== Rell1 (RELT-like 1), Rattus norvegicus ==

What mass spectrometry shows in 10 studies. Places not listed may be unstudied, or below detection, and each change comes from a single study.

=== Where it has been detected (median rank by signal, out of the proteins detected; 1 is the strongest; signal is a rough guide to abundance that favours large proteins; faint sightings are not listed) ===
blood | #910 of 1400 (1 study)
glomerulus | #2200 of 6200 (1 study)
NR8383 cells | #3000 of 6000 (1 study)
spinal cord | #3300 of 6700 (2 studies, 2400 to 4200)
submandibular gland | #2800 of 4700 (1 study)
kidney tubules | #3800 of 5900 (1 study)
INS-1E cells | #5300 of 10000 (1 study)

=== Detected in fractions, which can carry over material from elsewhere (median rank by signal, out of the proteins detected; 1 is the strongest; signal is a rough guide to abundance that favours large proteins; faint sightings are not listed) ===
L6 myoblasts, membranes | #1100 of 6200 (1 study)

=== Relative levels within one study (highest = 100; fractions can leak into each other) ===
fractions of INS-1E cells: membranes 100, whole 54, nucleus 41, cytoplasm 8

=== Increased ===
rat alveolar macrophage NR8383 cells | iE-DAP with CDX vs iE-DAP alone | 1.7x (n=4)

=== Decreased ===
neonatal rat ventricular myocytes in culture | Tbx18 transduction vs GFP transduction | 1.4x (n=5)

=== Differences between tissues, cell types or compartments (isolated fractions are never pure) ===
Rattus norvegicus INS-1E cells | cytoplasm vs total lysate | 9.7x lower (n=3)

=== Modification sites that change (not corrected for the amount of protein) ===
S230 and/or S233 phosphorylation (A0A096MJ67): differentiated rat L6 myotubes | hyperosmotic stress vs untreated | 2.5x higher (n=3)